## Protein content of human kidney transplant biopsies from deceased-donor grafts [1-209 of 2093]

Biopsies were taken from deceased-donor kidneys after transplantation, either 30 minutes after the graft was reperfused or six days later. The recipients took part in a randomised trial of remote ischaemic conditioning, in which a tourniquet on the thigh opposite the graft briefly cut off blood flow to the leg in four 5-minute cycles before reperfusion. The other recipients had a sham procedure. Biopsies from both arms and both time points are pooled here to describe what graft tissue contains.

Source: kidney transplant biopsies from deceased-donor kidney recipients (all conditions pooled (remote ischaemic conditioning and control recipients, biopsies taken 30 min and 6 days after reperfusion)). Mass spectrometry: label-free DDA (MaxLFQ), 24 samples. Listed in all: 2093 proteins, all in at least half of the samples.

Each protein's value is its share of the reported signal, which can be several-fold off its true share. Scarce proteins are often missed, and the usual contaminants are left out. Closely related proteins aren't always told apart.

ALB (Albumin) [P02768]: 20%; VIM (Vimentin) [P08670]: 2.4%; TPI1 (Triosephosphate isomerase) [P60174]: 1.9%; TF (Serotransferrin) [P02787]: 1.6%; ENO1 (Alpha-enolase) [P06733]: 1.5%; HSPD1 (60 kDa heat shock protein, mitochondrial) [P10809]: 1.5%; BHMT (Betaine--homocysteine S-methyltransferase 1) [Q93088]: 1.4%; ALDOB (Fructose-bisphosphate aldolase B) [P05062]: 1.3%; PEBP1 (Phosphatidylethanolamine-binding protein 1) [P30086]: 1.3%; KRT8 (Keratin, type II cytoskeletal 8) [P05787]: 1.1%; HSPG2 (Basement membrane-specific heparan sulfate proteoglycan core protein) [P98160]: 0.82%; MDH2 (Malate dehydrogenase, mitochondrial) [P40926]: 0.75%; HBB (Hemoglobin subunit beta) [P68871]: 0.74%; ACAT1 (Acetyl-CoA acetyltransferase, mitochondrial) [P24752]: 0.69%; ACADM (Medium-chain specific acyl-CoA dehydrogenase, mitochondrial) [P11310]: 0.68%; ACTG1/ACTB (Actin, cytoplasmic 2) [P63261]: 0.68%; PGK1 (Phosphoglycerate kinase 1) [P00558]: 0.67%; HSPA9 (Stress-70 protein, mitochondrial) [P38646]: 0.67%; HP (Haptoglobin) [P00738]: 0.63%; AHNAK (Neuroblast differentiation-associated protein AHNAK) [Q09666]: 0.63%; NHERF1 (Na(+)/H(+) exchange regulatory cofactor NHE-RF1) [O14745]: 0.62%; ALDH6A1 (Methylmalonate-semialdehyde/malonate-semialdehyde dehydrogenase [acylating], mitochondrial) [Q02252]: 0.57%; FBP1 (Fructose-1,6-bisphosphatase 1) [P09467]: 0.57%; HPX (Hemopexin) [P02790]: 0.53%; SERPINA1 (Alpha-1-antitrypsin) [P01009]: 0.53%; IGKC (Immunoglobulin kappa constant) [P01834]: 0.53%; PDZK1/PDZK1P1 (Na(+)/H(+) exchange regulatory cofactor NHE-RF3) [Q5T2W1]: 0.5%; HSPA5 (Endoplasmic reticulum chaperone BiP) [P11021]: 0.5%.
PRDX1 (Peroxiredoxin-1) [Q06830]: 0.49%; ATP5F1B (ATP synthase F(1) complex subunit beta, mitochondrial) [P06576]: 0.47%; ATP5F1A (ATP synthase F(1) complex subunit alpha, mitochondrial) [P25705]: 0.46%; IGHG1 (Immunoglobulin heavy constant gamma 1) [P01857]: 0.46%; ALDH4A1 (Delta-1-pyrroline-5-carboxylate dehydrogenase, mitochondrial) [P30038]: 0.45%; ALDH2 (Aldehyde dehydrogenase, mitochondrial) [P05091]: 0.44%; FGA (Fibrinogen alpha chain) [P02671]: 0.43%; HNRNPA2B1 (Heterogeneous nuclear ribonucleoproteins A2/B1) [P22626]: 0.43%; P4HB (Protein disulfide-isomerase) [P07237]: 0.43%; FLNA (Filamin-A) [P21333]: 0.42%; HSPA8 (Heat shock cognate 71 kDa protein) [P11142]: 0.42%; AGMAT (Guanidino acid hydrolase, mitochondrial) [Q9BSE5]: 0.42%; CALM1 (Calmodulin) [E7EMB3]: 0.41%; COL4A1 (Collagen alpha-1(IV) chain) [P02462]: 0.41%; CAT (Catalase) [P04040]: 0.41%; GPX3 (Glutathione peroxidase 3) [P22352]: 0.41%; SOD2 (Superoxide dismutase [Mn], mitochondrial) [P04179]: 0.4%; HSPB1 (Heat shock protein beta-1) [P04792]: 0.37%; ECHS1 (Enoyl-CoA hydratase, mitochondrial) [P30084]: 0.36%; KRT18 (Keratin, type I cytoskeletal 18) [P05783]: 0.36%; MYH9 (Myosin-9) [P35579]: 0.35%; GOT2 (Aspartate aminotransferase, mitochondrial) [P00505]: 0.35%; GOT1 (Aspartate aminotransferase, cytoplasmic) [P17174]: 0.35%; FGB (Fibrinogen beta chain) [P02675]: 0.34%; PRDX3 (Thioredoxin-dependent peroxide reductase, mitochondrial) [P30048]: 0.34%; H4C1 (Histone H4) [P62805]: 0.33%; CALR (Calreticulin) [P27797]: 0.33%; HBA1 (Hemoglobin subunit alpha) [P69905]: 0.32%.
HSPE1 (10 kDa heat shock protein, mitochondrial) [P61604]: 0.31%; IGLC3/IGLC6 (Immunoglobulin lambda constant 3) [P0DOY3]: 0.31%; GLUD1/GLUD2 (Glutamate dehydrogenase 1, mitochondrial) [P00367]: 0.3%; AIFM1 (Apoptosis-inducing factor 1, mitochondrial) [O95831]: 0.3%; LDHB (L-lactate dehydrogenase B chain) [P07195]: 0.29%; CTSD (Cathepsin D) [P07339]: 0.29%; COL4A2 (Collagen alpha-2(IV) chain) [P08572]: 0.29%; LUM (Lumican) [P51884]: 0.29%; ACO2 (Aconitate hydratase, mitochondrial) [Q99798]: 0.29%; ACY1 (Aminoacylase-1) [Q03154]: 0.28%, found in 23 of 24; COL18A1 (Collagen alpha-1(XVIII) chain) [P39060]: 0.28%; FGG (Fibrinogen gamma chain) [P02679]: 0.28%; ORM1 (Alpha-1-acid glycoprotein 1) [P02763]: 0.28%; ANPEP (Aminopeptidase N) [P15144]: 0.27%; DDAH1 (N(G),N(G)-dimethylarginine dimethylaminohydrolase 1) [O94760]: 0.26%; NPC2 (NPC intracellular cholesterol transporter 2) [P61916]: 0.26%; CRYAB (Alpha-crystallin B chain) [P02511]: 0.26%; PARK7 (Parkinson disease protein 7) [Q99497]: 0.25%; DLD (Dihydrolipoyl dehydrogenase, mitochondrial) [P09622]: 0.25%; TAGLN2 (Transgelin-2) [P37802]: 0.24%; ETFB (Electron transfer flavoprotein subunit beta) [P38117]: 0.24%; AMBP (Protein AMBP) [P02760]: 0.24%; APOH (Beta-2-glycoprotein 1) [P02749]: 0.24%; PTMA (Prothymosin alpha) [P06454]: 0.23%; PRDX2 (Peroxiredoxin-2) [P32119]: 0.23%; TAGLN (Transgelin) [Q01995]: 0.23%; IGHA1 (Immunoglobulin heavy constant alpha 1) [P01876]: 0.22%; SPTBN1 (Spectrin beta chain, non-erythrocytic 1) [Q01082]: 0.22%.
CTSB (Cathepsin B) [P07858]: 0.22%; GATM (Glycine amidinotransferase, mitochondrial) [P50440]: 0.22%; TUFM (Elongation factor Tu, mitochondrial) [P49411]: 0.22%; TXN (Thioredoxin) [P10599]: 0.21%; ACTN4 (Alpha-actinin-4) [O43707]: 0.21%; COL1A1 (Collagen alpha-1(I) chain) [P02452]: 0.21%; GSR (Glutathione reductase, mitochondrial) [P00390]: 0.2%; PFN1 (Profilin-1) [P07737]: 0.2%; AZGP1 (Zinc-alpha-2-glycoprotein) [P25311]: 0.2%; NID1 (Nidogen-1) [P14543]: 0.2%; CALB1 (Calbindin) [P05937]: 0.2%; ALDOA (Fructose-bisphosphate aldolase A) [P04075]: 0.2%; SUCLG2 (Succinate--CoA ligase [GDP-forming] subunit beta, mitochondrial) [Q96I99]: 0.19%; NQO2 (Ribosyldihydronicotinamide dehydrogenase [quinone]) [P16083]: 0.19%; HADH (Hydroxyacyl-coenzyme A dehydrogenase, mitochondrial) [Q16836]: 0.19%; EZR (Ezrin) [P15311]: 0.19%; C11orf54 (Ester hydrolase C11orf54) [Q9H0W9]: 0.19%; CNDP2 (Cytosolic non-specific dipeptidase) [Q96KP4]: 0.19%; LYZ (Lysozyme C) [P61626]: 0.19%; PPIA (Peptidyl-prolyl cis-trans isomerase A) [P62937]: 0.19%; PDIA3 (Protein disulfide-isomerase A3) [P30101]: 0.18%; S100A6 (Protein S100-A6) [P06703]: 0.18%; IGHG2 (Immunoglobulin heavy constant gamma 2) [P01859]: 0.18%; ECH1 (Delta(3,5)-Delta(2,4)-dienoyl-CoA isomerase, mitochondrial) [Q13011]: 0.18%; AKAP12 (A-kinase anchor protein 12) [Q02952]: 0.18%; NES (Nestin) [P48681]: 0.18%; VCL (Vinculin) [P18206]: 0.17%; MSN (Moesin) [P26038]: 0.17%.
UBB (Ubiquitin-60S ribosomal protein L40) [B4DV12]: 0.17%; CLU (Clusterin) [P10909]: 0.17%; RRBP1 (Ribosome-binding protein 1) [Q9P2E9]: 0.17%; APOA1 (Apolipoprotein A-I) [P02647]: 0.16%; PRKCSH (Glucosidase 2 subunit beta) [P14314]: 0.16%; ATP5PD (ATP synthase peripheral stalk subunit d, mitochondrial) [O75947]: 0.16%; TLN1 (Talin-1) [Q9Y490]: 0.16%; UMOD (Uromodulin) [P07911]: 0.16%; VCP (Transitional endoplasmic reticulum ATPase) [P55072]: 0.16%; TINAGL1 (Tubulointerstitial nephritis antigen-like) [Q9GZM7]: 0.16%; CRYZ (Quinone oxidoreductase) [Q08257]: 0.16%; HSPA1A (Heat shock 70 kDa protein 1A) [V9GZ37]: 0.15%; HNRNPA1/HNRNPA1L2 (Heterogeneous nuclear ribonucleoprotein A1) [P09651]: 0.15%; MAP4 (Microtubule-associated protein 4) [P27816]: 0.15%; APEH (Acylamino-acid-releasing enzyme) [P13798]: 0.15%; PLEC (Plectin) [Q15149]: 0.15%; SCP2 (Sterol carrier protein 2) [P22307]: 0.14%; TPM4 (Tropomyosin alpha-4 chain) [P67936]: 0.14%; COL1A2 (Collagen alpha-2(I) chain) [P08123]: 0.14%; BHMT2 (S-methylmethionine--homocysteine S-methyltransferase BHMT2) [Q9H2M3]: 0.14%; HADHB (Trifunctional enzyme subunit beta, mitochondrial) [P55084]: 0.13%; CLTB (Clathrin light chain B) [P09497]: 0.13%; SDHA (Succinate dehydrogenase [ubiquinone] flavoprotein subunit, mitochondrial) [P31040]: 0.13%; PEPD (Xaa-Pro dipeptidase) [P12955]: 0.13%; EEF1A1/EEF1A1P5 (Elongation factor 1-alpha 1) [P68104]: 0.13%; AKR1A1 (Aldo-keto reductase family 1 member A1) [P14550]: 0.13%; CLTA (Clathrin light chain A) [P09496]: 0.13%; VTN (Vitronectin) [P04004]: 0.12%.
PBLD (Phenazine biosynthesis-like domain-containing protein) [P30039]: 0.12%; AK2 (Adenylate kinase 2, mitochondrial) [P54819]: 0.12%; HSP90B1 (Endoplasmin) [P14625]: 0.12%; LASP1 (LIM and SH3 domain protein 1) [Q14847]: 0.12%; NCL (Nucleolin) [P19338]: 0.12%; CS (Citrate synthase, mitochondrial) [O75390]: 0.12%; COX5B (Cytochrome c oxidase subunit 5B, mitochondrial) [P10606]: 0.12%; PTMS (Parathymosin) [P20962]: 0.12%; HADHA (Trifunctional enzyme subunit alpha, mitochondrial) [P40939]: 0.11%; CTTN (Src substrate cortactin) [Q14247]: 0.11%; SUCLG1 (Succinate--CoA ligase [ADP/GDP-forming] subunit alpha, mitochondrial) [P53597]: 0.11%; BGN (Biglycan) [P21810]: 0.11%; C3 (Complement C3) [P01024]: 0.11%; TALDO1 (Transaldolase) [P37837]: 0.11%; A2M (Alpha-2-macroglobulin) [P01023]: 0.11%; PRDX6 (Peroxiredoxin-6) [P30041]: 0.11%; H3-3A/H3C15/H3-4/… (Histone H3.3) [P84243]: 0.11%; COX6B1 (Cytochrome c oxidase subunit 6B1) [P14854]: 0.11%; LMNB2 (Lamin-B2) [Q03252]: 0.11%; KNG1 (Kininogen-1) [P01042]: 0.1%; APOA4 (Apolipoprotein A-IV) [P06727]: 0.1%; SERPINC1 (Antithrombin-III) [P01008]: 0.1%; KTN1 (Kinectin) [Q86UP2]: 0.1%; MDH1 (Malate dehydrogenase, cytoplasmic) [P40925]: 0.1%; ASS1 (Argininosuccinate synthase) [P00966]: 0.1%; AGRN (Agrin) [O00468]: 0.1%; ANXA2/ANXA2P2 (Annexin A2) [P07355]: 0.1%; PCK2 (Phosphoenolpyruvate carboxykinase [GTP], mitochondrial) [Q16822]: 0.1%, found in 23 of 24.
FN1 (Fibronectin) [P02751]: 0.1%; TINAG (Tubulointerstitial nephritis antigen) [Q9UJW2]: 0.1%; GK/GK3 (Glycerol kinase) [P32189]: 0.1%; ALDH1A1 (Aldehyde dehydrogenase 1A1) [P00352]: 0.098%; HEXB (Beta-hexosaminidase subunit beta) [P07686]: 0.095%; GSS (Glutathione synthetase) [P48637]: 0.095%; PRDX5 (Peroxiredoxin-5, mitochondrial) [P30044]: 0.095%; QPRT (Nicotinate-nucleotide pyrophosphorylase [carboxylating]) [Q15274]: 0.093%; ACAA1 (3-ketoacyl-CoA thiolase, peroxisomal) [P09110]: 0.093%; IMMT (MICOS complex subunit MIC60) [Q16891]: 0.093%; VDAC1 (Non-selective voltage-gated ion channel VDAC1) [P21796]: 0.092%; FBN1 (Fibrillin-1) [P35555]: 0.091%; DAB2 (Disabled homolog 2) [P98082]: 0.091%; CYCS (Cytochrome c) [P99999]: 0.09%; DDB1 (DNA damage-binding protein 1) [Q16531]: 0.09%; FABP1/PRDM10 (Fatty acid-binding protein, liver) [P07148]: 0.088%, found in 23 of 24; PNP (Purine nucleoside phosphorylase) [P00491]: 0.087%; COTL1 (Coactosin-like protein) [Q14019]: 0.086%; SFPQ (Splicing factor, proline- and glutamine-rich) [P23246]: 0.086%; LAMC1 (Laminin subunit gamma-1) [P11047]: 0.086%; GATD3 (Glutamine amidotransferase-like class 1 domain-containing protein 3, mitochondrial) [P0DPI2]: 0.085%; YWHAZ (14-3-3 protein zeta/delta) [P63104]: 0.085%; HSPA6 (Heat shock 70 kDa protein 6) [P17066]: 0.084%, found in 23 of 24; DCN (Decorin) [P07585]: 0.084%; GDA (Guanine deaminase) [Q9Y2T3]: 0.083%; FAH (Fumarylacetoacetase) [P16930]: 0.083%; DLST (Dihydrolipoyllysine-residue succinyltransferase component of 2-oxoglutarate dehydrogenase complex, mitochondrial) [P36957]: 0.082%; DPYSL2 (Dihydropyrimidinase-related protein 2) [Q16555]: 0.082%.
NPM1 (Nucleophosmin) [P06748]: 0.082%; CA2 (Carbonic anhydrase 2) [P00918]: 0.08%; PDLIM2 (PDZ and LIM domain protein 2) [Q96JY6]: 0.079%; KHK (Ketohexokinase) [P50053]: 0.079%; PDIA4 (Protein disulfide-isomerase A4) [P13667]: 0.078%; HNRNPC (Heterogeneous nuclear ribonucleoproteins C1/C2) [P07910]: 0.078%; GPD1 (Glycerol-3-phosphate dehydrogenase [NAD(+)], cytoplasmic) [P21695]: 0.078%, found in 23 of 24; NID2 (Nidogen-2) [Q14112]: 0.077%; RBP4 (Retinol-binding protein 4) [P02753]: 0.076%; CFL1 (Cofilin-1) [P23528]: 0.076%; C1QBP (Complement component 1 Q subcomponent-binding protein, mitochondrial) [Q07021]: 0.075%; AOX1 (Aldehyde oxidase) [Q06278]: 0.075%, found in 23 of 24; IDH2 (Isocitrate dehydrogenase [NADP], mitochondrial) [P48735]: 0.073%.

Beyond the plasma proteins, the list is rich in enzymes typical of the renal proximal tubule, such as betaine–homocysteine S-methyltransferase (BHMT), aldolase B, fructose-1,6-bisphosphatase, guanidino acid hydrolase (AGMAT) and the brush-border scaffolds NHERF1 and PDZK1, alongside many mitochondrial enzymes. Albumin leads the list, and serotransferrin, haemoglobin, haptoglobin, hemopexin and immunoglobulins also rank high, reflecting blood and plasma retained in the biopsy tissue. The 24 biopsies come from 12 recipients, each sampled at two time points, so they are not independent individuals.